# PHD finger protein 24 (Phf24) in Mus musculus

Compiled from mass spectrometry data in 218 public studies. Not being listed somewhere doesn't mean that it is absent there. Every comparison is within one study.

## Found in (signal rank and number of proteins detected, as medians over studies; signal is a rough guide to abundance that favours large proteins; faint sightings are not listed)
- somatosensory cortex  no. 56 of 250 (1 study)
- corpus callosum  no. 320 of 5100 (2 studies, 310 to 330)
- midbrain  no. 360 of 5100 (1 study)
- striatum  no. 380 of 4700 (11 studies, middle half 300 to 490)
- frontal cortex  no. 410 of 4200 (3 studies, 180 to 1000)
- prefrontal cortex  no. 480 of 5600 (4 studies, 450 to 1200)
- medial prefrontal cortex  no. 320 of 2400 (1 study)
- brain  no. 440 of 4400 (47 studies, middle half 340 to 720)
- cerebral cortex  no. 480 of 4500 (15 studies, middle half 340 to 730)
- dentate gyrus  no. 450 of 3800 (2 studies, 420 to 480)
- dorsal root ganglion  no. 650 of 7900 (3 studies, 550 to 980)
- thalamus  no. 540 of 5200 (2 studies, 490 to 580)
- hippocampus  no. 490 of 4100 (48 studies, middle half 400 to 690)
- nucleus accumbens  no. 350 of 1700 (4 studies, 220 to 570)
- motor cortex  no. 390 of 2100 (1 study)
- cortex  no. 430 of 2500 (5 studies, 130 to 560)
- caudate putamen  no. 350 of 1500 (1 study)
- ventral tegmental area  no. 560 of 3200 (1 study)
- forebrain excitatory neurons  no. 740 of 4700 (1 study)
- hypothalamus  no. 700 of 3900 (9 studies, middle half 630 to 830)
- peripheral nerve  no. 700 of 2900 (1 study)
- sciatic nerve  no. 960 of 5500 (6 studies, 530 to 1600)
- medial forebrain bundle  no. 520 of 1500 (1 study)
- mixed forebrain culture  no. 810 of 3300 (1 study)
- primary neurons  no. 1400 of 9200 (1 study)
- spinal cord  no. 840 of 3300 (6 studies, 480 to 1300)
- ventral mesencephalon  no. 600 of 1500 (1 study)
- forebrain  no. 1100 of 4700 (2 studies, 270 to 1900)
- brainstem  no. 1200 of 5000 (2 studies, 1200 to 1300)
- hippocampal graft (Homo sapiens with Mus musculus)  no. 1600 of 7600 (1 study)
- olfactory bulb  no. 1200 of 3600 (3 studies, 770 to 1700)
- hippocampal neurons  no. 1700 of 7300 (2 studies, 1100 to 2300)
- cortico-hippocampal neurons  no. 1400 of 3800 (1 study)
- circle of Willis  no. 1500 of 4000 (1 study)
- cortical neurons  no. 1700 of 4900 (7 studies, 840 to 2400)
- hippocampal CA pyramidal cell layer  no. 1500 of 3800 (1 study)
- cerebellum  no. 1900 of 5700 (8 studies, middle half 1700 to 2200)
- dentate gyrus granule cell layer  no. 1700 of 3700 (1 study)
- cortical neurons (Mus musculus with West Nile virus)  no. 2000 of 4800 (1 study)
- cultured hippocampal neurons  no. 2100 of 4400 (1 study)
- retina  no. 2500 of 5400 (6 studies, 2000 to 3400)
- embryonic cerebral cortex  no. 3000 of 5300 (1 study)
- neural retina  no. 3700 of 6200 (2 studies)
- brain endothelial cells  no. 5000 of 7200 (1 study)
- colon  no. 5800 of 8800 (1 study)
- lung  no. 6600 of 9700 (1 study)

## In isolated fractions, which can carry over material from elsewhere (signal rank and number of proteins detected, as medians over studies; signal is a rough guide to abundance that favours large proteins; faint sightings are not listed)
- cerebral cortex, cytosol  no. 380 of 8200 (1 study)
- cerebral cortex, synaptosomes  no. 450 of 6400 (2 studies, 440 to 450)
- hippocampus, cytosol  no. 510 of 7800 (1 study)
- striatum, extracellular vesicles  no. 170 of 790 (1 study)
- brain, synaptoneurosomes  no. 410 of 4300 (1 study)
- striatum synaptosomes, synaptosomes  no. 330 of 2500 (1 study)
- synaptosomes  no. 330 of 2300 (2 studies, 300 to 360)
- cortical neuron neurites, neurites  no. 480 of 4500 (1 study)
- cerebral cortex, synaptoneurosomes  no. 540 of 5500 (2 studies, 490 to 600)
- hippocampus, P2 membrane fraction  no. 420 of 2900 (1 study)
- brain, extracellular vesicles  no. 320 of 1600 (4 studies, 180 to 450)
- frontal cortex, synaptosomes  no. 460 of 2800 (1 study)
- hippocampus, synaptosomes  no. 610 of 4800 (5 studies, 160 to 800)
- forebrain, integral membranes  no. 410 of 1900 (1 study)
- striatum, synaptosomes  no. 900 of 7800 (1 study)
- brain, membranes  no. 640 of 3900 (3 studies, 630 to 840)
- brain, mitochondria  no. 580 of 2700 (2 studies, 580 to 590)
- striatum, synaptic membranes  no. 590 of 2700 (2 studies, 580 to 610)
- cortical neuron soma, soma  no. 890 of 5800 (1 study)
- hippocampus, FACS-sorted mossy fiber synaptosomes  no. 610 of 2400 (1 study)
- prefrontal cortex, synaptic membranes  no. 680 of 3100 (1 study)
- inferior colliculus, synaptosome-enriched P2 fraction  no. 960 of 4700 (1 study)
- hippocampus, synaptic membranes  no. 820 of 2900 (1 study)
- brain and spinal cord, myelin  no. 1000 of 4400 (1 study)

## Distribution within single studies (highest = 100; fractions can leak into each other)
- brain 100, liver 22, kidney 21
- cerebral cortex 100, hippocampus 58, cerebellum 21
- brain 100, liver 15, kidney 9
- brain 100, large intestine 3, subcutaneous white adipose tissue 2, stomach 2, down to lung 1
- dorsal spinal cord 100, dorsal root ganglion 83, sciatic nerve 69, paw skin 6
- frontal cortex 100, striatum 73, hippocampus 61, tectum 51, down to cerebellum 15

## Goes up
- brain of C57BL/6J mice | 4 weeks vs 1 week of age | 2.4× (n=9)
- cultured dorsal root ganglion explants of adult wild-type mice | oxaliplatin (50 uM, 48 h) vs vehicle | 1.6× (n=4)
- lungs of adult mice with doxycycline-inducible Nedd4-2 deletion in lung epithelial cells and littermate controls | pirfenidone vs vehicle in Nedd4-2 conditional knockout mice | 2.3× (n=8)
- neocortex lysate of CD-1 mice | P0 vs E17 | 2.9× (n=3)

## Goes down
- myelin purified from brains of mice | Fa2h knockout vs wild type, at 13 months of age | 1.6× (n=3)
- heart tissue of mice | heterozygous Chchd10 mutant knock-in vs wild type | 1.4× (n=4)
- cultured primary mouse mast cells | IL-4 vs untreated | 1.9× (n=4)
- cultured primary mouse mast cells | IgE and IL-4 vs untreated | quantified only in untreated (n=4)
- cultured primary mouse mast cells | IgE and IL-33 vs untreated | 1.7× (n=4)
- cultured primary mouse mast cells | IL-4 and IL-33 vs untreated | 2.5× (n=4)
- right ventricle of mice | Pkp2 conditional knockout vs control | 1.4× (n=5)
- sciatic nerve of 4-week-old female mice | spared nerve injury vs sham surgery, 14 days after | 1.5× (n=5)
- sciatic nerve of 4-week-old male mice | spared nerve injury vs sham surgery, 14 days after | 1.9× (n=6)
- subcutaneous white adipose tissue of male C57BL/6J mice | cold (5 °C) vs thermoneutral (30 °C), 3 weeks | 1.9× (n=5)

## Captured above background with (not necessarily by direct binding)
- streptavidin pull-downs from L3-L5 dorsal root ganglia of adult mice fed biotin water | Advillin-Cre TurboID vs Cre-negative control, both given biotin water | 10× (n=8)
- streptavidin pull-downs from plantar paw skin of adult mice fed biotin water | Advillin-Cre TurboID vs Cre-negative control, both given biotin water | quantified only in TurboID peripheral terminals (n=9)

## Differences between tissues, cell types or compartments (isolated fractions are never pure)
- Mus musculus | brain capillary fraction vs whole brain lysate | 6.1× lower (n=4)
- Mus musculus synaptic membranes | cerebellum vs hippocampus, males | 3.5× lower (n=4)
- Mus musculus | cerebellum vs frontal cortex | 6.3× lower (n=8)
- Mus musculus | hippocampus vs cerebral cortex | 1.8× lower (n=16)
- Mus musculus | kidney vs brain | 4.8× lower (n=2)
- Mus musculus | kidney vs brain | 11× lower (n=2)
- Mus musculus | liver vs brain | 4.6× lower (n=2)
- Mus musculus | liver vs brain | 6.8× lower (n=2)

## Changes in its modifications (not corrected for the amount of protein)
- S18 phosphorylation (Q80TL4): cortex of 4-6 week-old mice | TrkC D240A;D242A knock-in vs wild type | 1.3× higher (n=4)
- S322 phosphorylation (Q80TL4): cortex of 4-6 week-old mice | TrkC D240A;D242A knock-in vs wild type | 1.6× higher (n=4)
- S347 phosphorylation (Q80TL4): hippocampus of adult male C57BL/6N mice | pilocarpine-induced status epilepticus vs mock treatment, both 4 h after, diazepam given to both | 1.3× lower (n=4)
- S64 phosphorylation (Q80TL4): hippocampus of adult male C57BL/6N mice | pilocarpine-induced status epilepticus vs mock treatment, both 4 h after, diazepam given to both | 2.4× higher (n=4)
- S73 phosphorylation (Q80TL4): hippocampus of adult male C57BL/6N mice | pilocarpine-induced status epilepticus vs mock treatment, both 4 h after, diazepam given to both | 1.4× higher (n=4)